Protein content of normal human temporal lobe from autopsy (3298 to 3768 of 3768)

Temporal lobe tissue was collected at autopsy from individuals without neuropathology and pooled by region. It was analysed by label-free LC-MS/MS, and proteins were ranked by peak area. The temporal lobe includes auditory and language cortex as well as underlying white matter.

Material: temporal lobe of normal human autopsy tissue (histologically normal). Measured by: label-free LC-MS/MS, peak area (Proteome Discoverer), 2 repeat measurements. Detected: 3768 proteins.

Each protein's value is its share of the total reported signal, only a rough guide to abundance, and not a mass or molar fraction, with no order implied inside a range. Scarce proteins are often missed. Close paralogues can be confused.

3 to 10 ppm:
ACOX3 [O15254]
ADGRB2 [O60241]
ALYREF [Q86V81]
APBB1 [O00213]
CAPN5 [O15484]
CCDC177 [Q9NQR7]
CDKL5 [O76039]
COMMD4 [Q9H0A8]
CPEB3 [Q8NE35]
DCTN6 [O00399]
DENND1A [Q8TEH3]
DYNLT1 [P63172]
EGFR [P00533]
EIF2B1 [Q14232]
EIF5B [O60841]
EPS15 [P42566]
ERBIN [Q96RT1]
ERMP1 [Q7Z2K6]
FAIM2 [Q9BWQ8]
FNTA [P49354]
FUBP3 [Q96I24]
GCN1 [Q92616]
GLG1 [Q92896]
GLIPR2 [Q9H4G4]
GOPC [Q9HD26]
HABP2 [Q14520]
HECW2 [Q9P2P5]
HNRNPUL1 [Q9BUJ2]
ITM2B [Q9Y287]
KCNAB1 [Q14722]
KIF3B [O15066]
KLK6 [Q92876]
LDAH [Q9H6V9]
LGI3 [Q8N145]
LPCAT4 [Q643R3]
LSM12 [Q3MHD2]
LSM2 [Q9Y333]
MTHFD1L [Q6UB35]
MTR [Q99707]
NECTIN1 [Q15223]
NOP56 [O00567]
NUDT2 [P50583]
OSBPL6 [Q9BZF3]
PARS2 [Q7L3T8]
PDE8B [O95263]
PDF [Q9HBH1]
PDS5B [Q9NTI5]
PGAM5 [Q96HS1]
PLEKHA5 [Q9HAU0]
PLXNB2 [O15031]
POLR2I [P36954]
POMGNT2 [Q8NAT1]
PPIF [P30405]
PPP6R3 [Q5H9R7]
PRKAG2 [Q9UGJ0]
PSMB10 [P40306]
RCAN1 [P53805]
RPRD1B [Q9NQG5]
RRBP1 [Q9P2E9]
SCRN3 [Q0VDG4]
SIL1 [Q9H173]
SNTB1 [Q13884]
STARD10 [Q9Y365]
STRN4 [Q9NRL3]
TBC1D1 [Q86TI0]
TBCE [Q15813]
TRIP12 [Q14669]
TTC9B [Q8N6N2]
UNC13C [Q8NB66]
USP10 [Q14694]
VPS41 [P49754]

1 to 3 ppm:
AARS2 [Q5JTZ9]
ABCA8 [O94911]
ABCB7 [O75027]
ABCB8 [Q9NUT2]
ABL2 [P42684]
ABLIM3 [O94929]
ACACB [O00763]
ADGRL1 [O94910]
ADPRS [Q9NX46]
AFDN [P55196]
AFG2B [Q9BVQ7]
AGFG2 [O95081]
AGPAT4 [Q9NRZ5]
ALG2 [Q9H553]
ANKIB1 [Q9P2G1]
ANKRD24 [Q8TF21]
ANKRD44 [Q8N8A2]
APLP2 [Q06481]
APOB [P04114]
ARAP1 [Q96P48]
ARHGAP17 [Q68EM7]
ARHGAP5 [Q13017]
ARIH1 [Q9Y4X5]
ARMCX3 [Q9UH62]
ARSA [P15289]
ARVCF [O00192]
ASAP2 [O43150]
ATG2B [Q96BY7]
BAG2 [O95816]
BECN1 [Q14457]
BLTP3B [A0JNW5]
BOD1L1 [Q8NFC6]
BPNT1 [O95861]
BRINP1 [O60477]
BRINP2 [Q9C0B6]
C9orf72 [Q96LT7]
CA14 [Q9ULX7]
CABLES1 [Q8TDN4]
CAPRIN1 [Q14444]
CBLB [Q13191]
CCDC124 [Q96CT7]
CCDC22 [O60826]
CDC42BPA [Q5VT25]
CEP41 [Q9BYV8]
CERS1 [P27544]
CFAP20 [Q9Y6A4]
CHM [P24386]
CLCN6 [P51797]
CNBP [P62633]
CNOT1 [A5YKK6]
CNOT10 [Q9H9A5]
CNPY3 [Q9BT09]
CNTNAP4 [Q9C0A0]
CNTNAP5 [Q8WYK1]
COA7 [Q96BR5]
CPOX [P36551]
CRP [P02741]
CSNK1G1 [Q9HCP0]
CSNK1G3 [Q9Y6M4]
CTPS2 [Q9NRF8]
CYLD [Q9NQC7]
CYP1A2 [P05177]
CYP46A1 [Q9Y6A2]
DAGLB [Q8NCG7]
DDI2 [Q5TDH0]
DENND10 [Q8TCE6]
DENND4B [O75064]
DGKI [O75912]
DHX29 [Q7Z478]
DHX36 [Q9H2U1]
DKC1 [O60832]
DNAH8 [Q96JB1]
DNAJC10 [Q8IXB1]
DNPEP [Q9ULA0]
DOHH [Q9BU89]
DPP9 [Q86TI2]
EEIG1 [Q5T9C2]
EFR3A [Q14156]
EHBP1 [Q8NDI1]
EIF2B3 [Q9NR50]
EMC7 [Q9NPA0]
ENPP7 [Q6UWV6]
ENTPD2 [Q9Y5L3]
EXD2 [Q9NVH0]
EXOC6 [Q8TAG9]
F3 [P13726]
FBXO22 [Q8NEZ5]
FBXO3 [Q9UK99]
FBXO44 [Q9H4M3]
FBXO6 [Q9NRD1]
FHIP2A [Q5W0V3]
FRYL [O94915]
FXR2 [P51116]
GABRA4 [P48169]
GARNL3 [Q5VVW2]
GBA1 [P04062]
GDPGP1 [Q6ZNW5]
GFM1 [Q96RP9]
GFUS [Q13630]
GM2A [P17900]
GOLGB1 [Q14789]
GOSR2 [O14653]
GRID1 [Q9ULK0]
GRM7 [Q14831]
HAX1 [O00165]
HBS1L [Q9Y450]
HCFC1 [P51610]
HCN1 [O60741]
HCN2 [Q9UL51]
HEATR5B [Q9P2D3]
HID1 [Q8IV36]
HIKESHI [Q53FT3]
HMGN2 [P05204]
HSD3B7 [Q9H2F3]
HSPB8 [Q9UJY1]
IAH1 [Q2TAA2]
ICA1 [Q05084]
IFT25 [Q9Y547]
IL6ST [P40189]
ILKAP [Q9H0C8]
INPP5J [Q15735]
ISYNA1 [Q9NPH2]
ITGB4 [P16144]
JMJD7 [P0C870]
KATNB1 [Q9BVA0]
KAZN [Q674X7]
KCNIP4 [Q6PIL6]
KCNJ10 [P78508]
KIAA1549 [Q9HCM3]
KIF17 [Q9P2E2]
LMBRD2 [Q68DH5]
LMTK2 [Q8IWU2]
LMTK3 [Q96Q04]
LPGAT1 [Q92604]
LRRC4B [Q9NT99]
LYSMD1 [Q96S90]
MANF [P55145]
MAP3K15 [Q6ZN16]
MAP3K5 [Q99683]
MAP4K3 [Q8IVH8]
MECP2 [P51608]
MEMO1 [Q9Y316]
MICU1 [Q9BPX6]
MLST8 [Q9BVC4]
MPC1 [Q9Y5U8]
MRPL1 [Q9BYD6]
MRPL21 [Q7Z2W9]
MRPL44 [Q9H9J2]
MRPL49 [Q13405]
MRPL50 [Q8N5N7]
MYEF2 [Q9P2K5]
MYO1E [Q12965]
NAPEPLD [Q6IQ20]
NCK1 [P16333]
NCK2 [O43639]
NDUFAB1 [O14561]
NES [P48681]
NFU1 [Q9UMS0]
NHERF2 [Q15599]
NME7 [Q9Y5B8]
NMT2 [O60551]
NOP58 [Q9Y2X3]
NSDHL [Q15738]
NT5E [P21589]
NTMT1 [Q9BV86]
NUBP2 [Q9Y5Y2]
NUP155 [O75694]
NUP210 [Q8TEM1]
NXF1 [Q9UBU9]
OGFRL1 [Q5TC84]
OSBPL5 [Q9H0X9]
P2RX2 [Q9UBL9]
PAIP1 [Q9H074]
PAXX [Q9BUH6]
PCYT1A [P49585]
PDK1 [Q15118]
PDS5A [Q29RF7]
PEF1 [Q9UBV8]
PFKFB4 [Q16877]
PGAP1 [Q75T13]
PI4K2A [Q9BTU6]
PIK3CA [P42336]
PIP5K1A [Q99755]
PISD [Q9UG56]
PITPNM1 [O00562]
PLCB3 [Q01970]
PLEKHA1 [Q9HB21]
PLPP1 [O14494]
PLXDC2 [Q6UX71]
PMPCA [Q10713]
PNMA2 [Q9UL42]
POLQ [O75417]
POLR3D [P05423]
PPID [Q08752]
PPP1R12C [Q9BZL4]
PPP1R1A [Q13522]
PPP1R3F [Q6ZSY5]
PRKG1 [Q13976]
PRMT8 [Q9NR22]
PRODH [O43272]
PRPF31 [Q8WWY3]
PSMB7 [Q99436]
PTEN [P60484]
QPCT [Q16769]
RANBP6 [O60518]
RBP1 [P09455]
REXO2 [Q9Y3B8]
RGN [Q15493]
RGS20 [O76081]
RILPL1 [Q5EBL4]
RNF20 [Q5VTR2]
RNF213 [Q63HN8]
RPS6KC1 [Q96S38]
RRAGC [Q9HB90]
RRM2B [Q7LG56]
RTL8C [A6ZKI3]
RUNDC3A [Q59EK9]
SACS [Q9NZJ4]
SAFB [Q15424]
SARM1 [Q6SZW1]
SCAF4 [O95104]
SCAF8 [Q9UPN6]
SCFD2 [Q8WU76]
SCN8A [Q9UQD0]
SCRIB [Q14160]
SCRN2 [Q96FV2]
SEC11A [P67812]
SEC24A [O95486]
SEL1L [Q9UBV2]
SELENOH [Q8IZQ5]
SELENOO [Q9BVL4]
SEMA4A [Q9H3S1]
SERBP1 [Q8NC51]
SERPINB8 [P50452]
SERPINE2 [P07093]
SETD3 [Q86TU7]
SETD7 [Q8WTS6]
SF3A3 [Q12874]
SF3B2 [Q13435]
SFSWAP [Q12872]
SGCD [Q92629]
SHISA7 [A6NL88]
SKIC3 [Q6PGP7]
SLC12A9 [Q9BXP2]
SLC16A1 [P53985]
SLC1A5 [Q15758]
SLC20A2 [Q08357]
SLC25A10 [Q9UBX3]
SLC25A36 [Q96CQ1]
SLC25A40 [Q8TBP6]
SLC30A1 [Q9Y6M5]
SLC35A4 [L0R6Q1]
SLC6A15 [Q9H2J7]
SMG5 [Q9UPR3]
SMIM20 [Q8N5G0]
SMPD3 [Q9NY59]
SNRNP200 [O75643]
SNX24 [Q9Y343]
SRP14 [P37108]
SRSF10 [O75494]
STEAP2 [Q8NFT2]
STRBP [Q96SI9]
STS [P08842]
STT3B [Q8TCJ2]
STX16 [O14662]
STX18 [Q9P2W9]
SUGP2 [Q8IX01]
SV2C [Q496J9]
SWAP70 [Q9UH65]
TBCK [Q8TEA7]
TEX2 [Q8IWB9]
THOC2 [Q8NI27]
THTPA [Q9BU02]
THUMPD1 [Q9NXG2]
TM7SF2 [O76062]
TM9SF3 [Q9HD45]
TMED4 [Q7Z7H5]
TMLHE [Q9NVH6]
TNFAIP8L3 [Q5GJ75]
TRAF2 [Q12933]
TRHDE [Q9UKU6]
TRIM21 [P19474]
TRIM9 [Q9C026]
TRMT11 [Q7Z4G4]
TSC2 [P49815]
TSNAX [Q99598]
TTPAL [Q9BTX7]
UBAC1 [Q9BSL1]
UBAP1 [Q9NZ09]
UBE4A [Q14139]
UBTF [P17480]
UNC79 [Q9P2D8]
UTP14C [Q5TAP6]
VLDLR [P98155]
VPS25 [Q9BRG1]
VWA8 [A3KMH1]
WASHC1 [A8K0Z3]
WDFY3 [Q8IZQ1]
WDR91 [A4D1P6]
WNK2 [Q9Y3S1]
ZFYVE1 [Q9HBF4]
ZMPSTE24 [O75844]
ZPR1 [O75312]
ZW10 [O43264]

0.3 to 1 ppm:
ACBD5 [Q5T8D3]
AKTIP [Q9H8T0]
ANO10 [Q9NW15]
ARHGAP32 [A7KAX9]
ARSB [P15848]
ATP5MJ [P56378]
BZW1 [Q7L1Q6]
CABLES2 [Q9BTV7]
CARTPT [Q16568]
CELF5 [Q8N6W0]
CGNL1 [Q0VF96]
CIAO2B [Q9Y3D0]
CIAPIN1 [Q6FI81]
CISD3 [P0C7P0]
CLIP3 [Q96DZ5]
COG2 [Q14746]
DOP1A [Q5JWR5]
ENY2 [Q9NPA8]
FAM114A1 [Q8IWE2]
FAM136A [Q96C01]
FNBP1 [Q96RU3]
HERC1 [Q15751]
HSPA14 [Q0VDF9]
HYDIN [Q4G0P3]
HYPK [Q9NX55]
IPO11 [Q9UI26]
ITGA6 [P23229]
LRFN2 [Q9ULH4]
LRRC14 [Q15048]
MARS2 [Q96GW9]
MAVS [Q7Z434]
METTL26 [Q96S19]
MICU3 [Q86XE3]
MIOS [Q9NXC5]
MOBP [Q13875]
MRPS27 [Q92552]
MYO1D [O94832]
MYO9A [B2RTY4]
NAT8L [Q8N9F0]
NDUFAF6 [Q330K2]
NDUFAF8 [A1L188]
NPEPL1 [Q8NDH3]
NUBPL [Q8TB37]
NUCKS1 [Q9H1E3]
NUP188 [Q5SRE5]
PDRG1 [Q9NUG6]
PI4KB [Q9UBF8]
PIGO [Q8TEQ8]
PIK3CB [P42338]
PNMA6F [A0A0J9YX94]
PREX1 [Q8TCU6]
PRKCI [P41743]
PTPRK [Q15262]
PYCARD [Q9ULZ3]
RAB29 [O14966]
RANBP2 [P49792]
RGPD5 [Q99666]
RIPOR1 [Q6ZS17]
RIT2 [Q99578]
S1PR1 [P21453]
SAMD4B [Q5PRF9]
SEC16A [O15027]
SF3B4 [Q15427]
SIAE [Q9HAT2]
SMARCA1 [P28370]
SMARCA5 [O60264]
SORCS2 [Q96PQ0]
SPATA20 [Q8TB22]
SPHK2 [Q9NRA0]
TBC1D7 [Q9P0N9]
TECPR1 [Q7Z6L1]
TFCP2 [Q12800]
TGFBRAP1 [Q8WUH2]
THOC3 [Q96J01]
TRAPPC12 [Q8WVT3]
TRMT1 [Q9NXH9]
TTC38 [Q5R3I4]
TTYH3 [Q9C0H2]
U2AF1 [Q01081]
ULK1 [O75385]
VIPAS39 [Q9H9C1]
VPS37B [Q9H9H4]
VPS39 [Q96JC1]
WDR17 [Q8IZU2]
ZRANB3 [Q5FWF4]

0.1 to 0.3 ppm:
APBB2 [Q92870]
EFNB2 [P52799]
EIF1AX [P47813]
EIF1AY [O14602]
GOLPH3 [Q9H4A6]
GOLT1B [Q9Y3E0]
GRIN2D [O15399]
RNF25 [Q96BH1]
TINAGL1 [Q9GZM7]
YTHDF3 [Q7Z739]

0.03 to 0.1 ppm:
SNX19 [Q92543]